== pfk-1.1 – ATP-dependent 6-phosphofructokinase 1, Caenorhabditis elegans ==

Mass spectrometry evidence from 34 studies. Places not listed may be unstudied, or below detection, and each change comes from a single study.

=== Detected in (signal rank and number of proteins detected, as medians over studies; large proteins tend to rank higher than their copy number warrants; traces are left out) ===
dauer larva | rank 71 of 3100 (1 study)
larva | rank 130 of 3300 (1 study)
young adult | rank 420 of 3000 (4 studies, 250 to 500)
whole animal | rank 560 of 4700 (4 studies, 280 to 700)
whole body | rank 670 of 4900 (10 studies, middle half 470 to 760)
L4 larva | rank 680 of 3800 (2 studies, 520 to 830)
whole organism | rank 750 of 3800 (7 studies, 430 to 930)
gravid adult | rank 810 of 3400 (1 study)
embryo | rank 710 of 1900 (1 study)
whole worm | rank 680 of 1400 (1 study)
adult worm | rank 1000 of 2100 (1 study)
gonad | rank 1200 of 2500 (1 study)

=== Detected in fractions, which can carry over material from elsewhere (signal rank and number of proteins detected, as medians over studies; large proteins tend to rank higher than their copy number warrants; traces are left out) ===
whole-animal lysate, insoluble fraction | rank 160 of 2700 (1 study)
whole animal, insoluble fraction | rank 300 of 3900 (1 study)
whole-animal lysate, soluble fraction | rank 370 of 4000 (1 study)
whole animal, polysomes | rank 650 of 2900 (1 study)
L4 larva, mitochondria | rank 1800 of 5900 (1 study)

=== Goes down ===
adult day 10 vs adult day 5 [single whole adult Caenorhabditis elegans worms]: 1.7× (n=10)
added Sip1 vs no added chaperone [soluble fraction of lysate from non-synchronized hsp-17 deletion Caenorhabditis elegans heated at 37 °C]: 1.7× (n=4)
200 µg/mL silica nanoparticles vs water mock control [whole 4-day-old adult Caenorhabditis elegans EG1285 unc-47p::GFP GABAergic reporter worms]: 1.6× (n=6)

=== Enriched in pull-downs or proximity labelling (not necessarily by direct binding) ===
anti-Lys48-linked polyubiquitin IP vs anti-FLAG control IP [immunoprecipitates from wild-type Caenorhabditis elegans at day 5 of adulthood]: 4.8× (n=3)
TurboID::PRG-1 pull-down vs TurboID::PIE-1 3'UTR control [TurboID proximity-labelling pull-downs from adult Caenorhabditis elegans]: 4.9× (n=3)